Title: PF3D7_0413700 (Lysine decarboxylase-like protein, putative) in Plasmodium falciparum

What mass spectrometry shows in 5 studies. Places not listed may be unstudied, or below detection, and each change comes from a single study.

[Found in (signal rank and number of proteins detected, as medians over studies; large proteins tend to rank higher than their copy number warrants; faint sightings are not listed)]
- asexual blood stage (Plasmodium falciparum with Homo sapiens) | no. 820 of 5900 (1 study)
- cultured cells | no. 670 of 3800 (2 studies, 600 to 740)
- stage V gametocytes | no. 860 of 2300 (1 study)
- gametocytes | no. 1400 of 4300 (1 study)
- cultured cells (Plasmodium falciparum with Homo sapiens) | no. 1400 of 2500 (1 study)